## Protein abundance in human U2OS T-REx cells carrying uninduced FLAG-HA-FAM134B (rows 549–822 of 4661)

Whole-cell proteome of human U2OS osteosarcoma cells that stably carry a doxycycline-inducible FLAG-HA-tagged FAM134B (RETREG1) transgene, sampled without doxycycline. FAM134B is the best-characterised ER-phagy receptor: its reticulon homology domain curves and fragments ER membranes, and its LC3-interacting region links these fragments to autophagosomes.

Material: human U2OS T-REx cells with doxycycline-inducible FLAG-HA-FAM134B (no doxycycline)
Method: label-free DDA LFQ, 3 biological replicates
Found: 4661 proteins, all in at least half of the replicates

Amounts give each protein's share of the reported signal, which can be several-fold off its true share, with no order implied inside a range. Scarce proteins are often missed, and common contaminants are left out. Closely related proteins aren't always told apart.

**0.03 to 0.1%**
ABHD14B (Putative protein-lysine deacylase ABHD14B); APRT (Adenine phosphoribosyltransferase); ATP5F1C (ATP synthase F(1) complex subunit gamma, mitochondrial); BLMH (Bleomycin hydrolase); BLVRB (Flavin reductase (NADPH)); CDC42 (Cell division control protein 42 homolog); CDV3 (Protein CDV3 homolog); CKAP4 (Cytoskeleton-associated protein 4); CSNK2A1/CSNK2A3 (Casein kinase II subunit alpha); DUT (Deoxyuridine 5'-triphosphate nucleotidohydrolase, mitochondrial); ECHS1 (Enoyl-CoA hydratase, mitochondrial); EFTUD2 (116 kDa U5 small nuclear ribonucleoprotein component); FKBP3 (Peptidyl-prolyl cis-trans isomerase FKBP3); GPS1 (COP9 signalosome complex subunit 1); H4C1 (Histone H4); HDAC2 (Histone deacetylase 2); HDGF (Hepatoma-derived growth factor); HSD17B4 (Peroxisomal multifunctional enzyme type 2); JPT1 (Jupiter microtubule associated homolog 1); MSH2 (DNA mismatch repair protein Msh2); MVP (Major vault protein); NAA15 (N-alpha-acetyltransferase 15, NatA auxiliary subunit); NACA (Nascent polypeptide-associated complex subunit alpha, muscle-specific form); NME1 (Nucleoside diphosphate kinase A); NUDT21 (Cleavage and polyadenylation specificity factor subunit 5); PDIA4 (Protein disulfide-isomerase A4); PSMB6 (Proteasome subunit beta type-6); PSMD14 (26S proteasome non-ATPase regulatory subunit 14); RCC2 (Protein RCC2); RPL12 (Large ribosomal subunit protein uL11).
RPL22 (Large ribosomal subunit protein eL22); RPL31 (Large ribosomal subunit protein eL31); SARS1 (Serine--tRNA ligase, cytoplasmic); SF3B2 (Splicing factor 3B subunit 2); SNRNP200 (U5 small nuclear ribonucleoprotein 200 kDa helicase); SNRPD2 (Small nuclear ribonucleoprotein Sm D2); SORD (Sorbitol dehydrogenase); SRP68 (Signal recognition particle subunit SRP68); TOMM70 (Mitochondrial import receptor subunit TOM70); TWF1 (Twinfilin-1); UBE2L3 (Ubiquitin-conjugating enzyme E2 L3); VAPA (Vesicle-associated membrane protein-associated protein A); ZYX (Zyxin).

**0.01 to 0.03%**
ACOT7 (Cytosolic acyl coenzyme A thioester hydrolase); ACTR2 (Actin-related protein 2); ADH5 (Alcohol dehydrogenase class-3); ADK (Adenosine kinase); AGPS (Alkyldihydroxyacetonephosphate synthase, peroxisomal); AHCYL1 (S-adenosylhomocysteine hydrolase-like protein 1); AHNAK2 (Protein AHNAK2); AK1 (Adenylate kinase isoenzyme 1); ALDH9A1 (4-trimethylaminobutyraldehyde dehydrogenase); AMPD2 (AMP deaminase 2); ANXA11 (Annexin A11); AP1G1 (AP-1 complex subunit gamma-1); API5 (Apoptosis inhibitor 5); ARHGAP1 (Rho GTPase-activating protein 1); ATL3 (Atlastin-3); ATOX1 (Copper transport protein ATOX1); ATP2A2 (Sarcoplasmic/endoplasmic reticulum calcium ATPase 2); ATP5MG (ATP synthase F(0) complex subunit g, mitochondrial); ATP5PD (ATP synthase peripheral stalk subunit d, mitochondrial); ATP6V1A (V-type proton ATPase catalytic subunit A); B2M (Beta-2-microglobulin); B4DLN1 (Mitochondrial dicarboxylate carrier); BANF1 (Barrier-to-autointegration factor); BCAT1 (Branched-chain-amino-acid aminotransferase, cytosolic); BLVRA (Biliverdin reductase A); C1QBP (Complement component 1 Q subcomponent-binding protein, mitochondrial).
CALB2 (Calretinin); CALU (Calumenin); CAPN1 (Calpain-1 catalytic subunit); CARS1 (Cysteine--tRNA ligase, cytoplasmic); CAVIN1 (Caveolae-associated protein 1); CCDC47 (PAT complex subunit CCDC47); CHD4 (Chromodomain-helicase-DNA-binding protein 4); CIAPIN1 (Anamorsin); CKB (Creatine kinase B-type); CLTA (Clathrin light chain A); CMPK1 (UMP-CMP kinase); CNBP (CCHC-type zinc finger nucleic acid binding protein); COPB1 (Coatomer subunit beta); COPS3 (COP9 signalosome complex subunit 3); COPS4 (COP9 signalosome complex subunit 4); COX4I1 (Cytochrome c oxidase subunit 4 isoform 1, mitochondrial); CPOX (Oxygen-dependent coproporphyrinogen-III oxidase, mitochondrial); CSNK2A2 (Casein kinase II subunit alpha'); CSNK2B (Casein kinase II subunit beta); CSTB (Cystatin-B); CSTF2 (Cleavage stimulation factor subunit 2); CTNNB1 (Catenin beta-1); CTSB (Cathepsin B); CTTN (Src substrate cortactin); CUL2 (Cullin-2); CUL4B (Cullin-4B).
CUTA (Protein CutA); CYFIP1 (Cytoplasmic FMR1-interacting protein 1); CYRIB (CYFIP-related Rac1 interactor B); DBNL (Drebrin-like protein); DDOST (Dolichyl-diphosphooligosaccharide--protein glycosyltransferase 48 kDa subunit); DDX3X/DDX3Y (ATP-dependent RNA helicase DDX3X); DIAPH1 (Protein diaphanous homolog 1); DLAT (Dihydrolipoyllysine-residue acetyltransferase component of pyruvate dehydrogenase complex, mitochondrial); DLST (Dihydrolipoyllysine-residue succinyltransferase component of 2-oxoglutarate dehydrogenase complex, mitochondrial); DNAJA2 (DnaJ homolog subfamily A member 2); DNAJB1 (DnaJ homolog subfamily B member 1); DNAJC8 (DnaJ homolog subfamily C member 8); DNPEP (Aspartyl aminopeptidase); DPP3 (Dipeptidyl peptidase 3); DST (Dystonin); DSTN (Destrin); DYNC1LI1 (Cytoplasmic dynein 1 light intermediate chain 1); ECPAS (Proteasome adapter and scaffold protein ECM29); EIF2B2 (Translation initiation factor eIF2B subunit beta); EIF3G (Eukaryotic translation initiation factor 3 subunit G); EIF3H (Eukaryotic translation initiation factor 3 subunit H); EIF3J (Eukaryotic translation initiation factor 3 subunit J); EIF5 (Eukaryotic translation initiation factor 5); EIF6 (Eukaryotic translation initiation factor 6); ENO2 (Gamma-enolase); ERH (Enhancer of rudimentary homolog).
ERO1A (ERO1-like protein alpha); ERP44 (Endoplasmic reticulum resident protein 44); ETF1 (Eukaryotic peptide chain release factor subunit 1); ETFA (Electron transfer flavoprotein subunit alpha, mitochondrial); FDPS (Farnesyl pyrophosphate synthase); FHL2 (Four and a half LIM domains protein 2); FKBP10 (Peptidyl-prolyl cis-trans isomerase FKBP10); G3BP1 (Ras GTPase-activating protein-binding protein 1); GALE (UDP-glucose 4-epimerase); GDI1 (Rab GDP dissociation inhibitor alpha); GEMIN5 (Gem-associated protein 5); GNPDA1 (Glucosamine-6-phosphate deaminase 1); GPD2 (Glycerol-3-phosphate dehydrogenase, mitochondrial); GPHN (Gephyrin); GRHPR (Glyoxylate reductase/hydroxypyruvate reductase); GRPEL1 (GrpE protein homolog 1, mitochondrial); GRSF1 (G-rich sequence factor 1); GSR (Glutathione reductase, mitochondrial); H2AC14/H2AC12/H2AJ/… (Histone H2A type 1-J); H2BC13/H2BC14/H2BC15/… (Histone H2B type 1-L); H3-3A/H3-4/H3-5 (Histone H3.3); HACD3 (Very-long-chain (3R)-3-hydroxyacyl-CoA dehydratase 3); HARS1 (Histidine--tRNA ligase, cytoplasmic); HCFC1 (Host cell factor 1); HDLBP (Vigilin); HGS (Hepatocyte growth factor-regulated tyrosine kinase substrate).
HK1 (Hexokinase-1); HLA-B (HLA class I histocompatibility antigen, B alpha chain); HNRNPA2B1 (Heterogeneous nuclear ribonucleoproteins A2/B1); HNRNPL (Heterogeneous nuclear ribonucleoprotein L); HNRNPUL1 (Heterogeneous nuclear ribonucleoprotein U-like protein 1); IARS2 (Isoleucine--tRNA ligase, mitochondrial); IDH3A (Isocitrate dehydrogenase [NAD] subunit alpha, mitochondrial); ILF3 (Interleukin enhancer-binding factor 3); ILK (Scaffold protein ILK); ITGA3 (Integrin alpha-3); KHDRBS1 (KH domain-containing, RNA-binding, signal transduction-associated protein 1); KIF4A (Chromosome-associated kinesin KIF4A); KLC2 (Kinesin light chain 2); KPNA6 (Importin subunit alpha-7); LARP1 (La-related protein 1); LUC7L2 (Putative RNA-binding protein Luc7-like 2); MANF (Mesencephalic astrocyte-derived neurotrophic factor); MAP2K1 (Dual specificity mitogen-activated protein kinase kinase 1); MCTS1 (Malignant T-cell-amplified sequence 1); ME2 (NAD-dependent malic enzyme, mitochondrial); MTAP (S-methyl-5'-thioadenosine phosphorylase); MTHFD2 (Bifunctional methylenetetrahydrofolate dehydrogenase/cyclohydrolase, mitochondrial); MTREX (Exosome RNA helicase MTR4); MYO1C (Unconventional myosin-Ic); NANS (N-acetylneuraminate-9-phosphate synthase); NAP1L4 (Nucleosome assembly protein 1-like 4).
NCAPG (Condensin complex subunit 3); NCAPH (Condensin complex subunit 2); NLN (Neurolysin, mitochondrial); NPC2 (NPC intracellular cholesterol transporter 2); NQO1 (NAD(P)H dehydrogenase [quinone] 1); NUP93 (Nuclear pore complex protein Nup93); OGDH (2-oxoglutarate dehydrogenase complex component E1); OTUB1 (Ubiquitin thioesterase OTUB1); PAFAH1B3 (Platelet-activating factor acetylhydrolase IB subunit alpha1); PAK2 (Serine/threonine-protein kinase PAK 2); PAPSS2 (Bifunctional 3'-phosphoadenosine 5'-phosphosulfate synthase 2); PDHA1 (Pyruvate dehydrogenase E1 component subunit alpha, somatic form, mitochondrial); PDLIM4 (PDZ and LIM domain protein 4); PFDN5 (Prefoldin subunit 5); PGM1 (Phosphoglucomutase-1); PLAA (Phospholipase A-2-activating protein); POLR2B (DNA-directed RNA polymerase II subunit RPB2); POR (NADPH--cytochrome P450 reductase); PPAT (Amidophosphoribosyltransferase); PPID (Peptidyl-prolyl cis-trans isomerase D); PPIF (Peptidyl-prolyl cis-trans isomerase F, mitochondrial); PPP2R1B (Serine/threonine-protein phosphatase 2A 65 kDa regulatory subunit A beta isoform); PRDX4 (Peroxiredoxin-4); PRPF19 (Pre-mRNA-processing factor 19); PRPS1 (Ribose-phosphate pyrophosphokinase 1); PSAP (Prosaposin).
PSMB7 (Proteasome subunit beta type-7); PSMD6 (26S proteasome non-ATPase regulatory subunit 6); PSMD8 (26S proteasome non-ATPase regulatory subunit 8); PSME3 (Proteasome activator complex subunit 3); PTPN1 (Tyrosine-protein phosphatase non-receptor type 1); PTPN11 (Tyrosine-protein phosphatase non-receptor type 11); PYGB (Glycogen phosphorylase, brain form); RAB10 (Ras-related protein Rab-10); RAB1B (Ras-related protein Rab-1B); RAB5C (Ras-related protein Rab-5C); RAB7A (Ras-related protein Rab-7a); RBBP7 (Histone-binding protein RBBP7); RDX (Radixin); RPA1 (Replication protein A 70 kDa DNA-binding subunit); RPA2 (Replication protein A 32 kDa subunit); RPL29 (Large ribosomal subunit protein eL29); RPL34 (Large ribosomal subunit protein eL34); RPL35 (Large ribosomal subunit protein uL29); RPL37A (Large ribosomal subunit protein eL43); RPS15 (Small ribosomal subunit protein uS19); RPS21 (Small ribosomal subunit protein eS21); RPS23 (Small ribosomal subunit protein uS12); RPS24 (Small ribosomal subunit protein eS24); RPS26 (Small ribosomal subunit protein eS26); RPS27L (Ribosomal protein eS27-like); RPS29 (Small ribosomal subunit protein uS14).
RTRAF (RNA transcription, translation and transport factor protein); SCRN1 (Secernin-1); SEC22B (Vesicle-trafficking protein SEC22b); SEC23A (Protein transport protein Sec23A); SERBP1 (SERPINE1 mRNA-binding protein 1); SF3A3 (Splicing factor 3A subunit 3); SFXN1 (Sideroflexin-1); SKP1 (S-phase kinase-associated protein 1); SLC25A6 (ADP/ATP translocase 3); SMC1A (Structural maintenance of chromosomes protein 1A); SMCHD1 (Structural maintenance of chromosomes flexible hinge domain-containing protein 1); SMS (Spermine synthase); SNRPD1 (Small nuclear ribonucleoprotein Sm D1); SNX2 (Sorting nexin-2); SOD2 (Superoxide dismutase [Mn], mitochondrial); SRI (Sorcin); SRP9 (Signal recognition particle 9 kDa protein); SRRT (Serrate RNA effector molecule homolog); STOML2 (Stomatin-like protein 2, mitochondrial); SYNE1 (Nesprin-1); SYNE2 (Nesprin-2); TARDBP (TAR DNA-binding protein 43); TBCB (Tubulin-folding cofactor B); TIGAR (Fructose-2,6-bisphosphatase TIGAR); TIMM44 (Mitochondrial import inner membrane translocase subunit TIM44); TMED10 (Transmembrane emp24 domain-containing protein 10).
TMSB4X (Thymosin beta-4); TOMM34 (Mitochondrial import receptor subunit TOM34); TPM4 (Tropomyosin alpha-4 chain); TRIM25 (E3 ubiquitin/ISG15 ligase TRIM25); TRMT112 (Multifunctional methyltransferase subunit TRM112-like protein); TSN (Translin); TWF2 (Twinfilin-2); TXLNA (Alpha-taxilin); TXNL1 (Thioredoxin-like protein 1); U2AF2 (Splicing factor U2AF 65 kDa subunit); UBA2 (SUMO-activating enzyme subunit 2); UBE2I (SUMO-conjugating enzyme UBC9); UBE2K (Ubiquitin-conjugating enzyme E2 K); UBQLN1 (Ubiquilin-1); UBR4 (E3 ubiquitin-protein ligase UBR4); UGDH (UDP-glucose 6-dehydrogenase); UMPS (Uridine 5'-monophosphate synthase); UQCRC1 (Cytochrome b-c1 complex subunit 1, mitochondrial); USP7 (Ubiquitin carboxyl-terminal hydrolase 7); VAT1 (Synaptic vesicle membrane protein VAT-1 homolog); VBP1 (Prefoldin subunit 3); VDAC1 (Non-selective voltage-gated ion channel VDAC1); WARS1 (Tryptophan--tRNA ligase, cytoplasmic).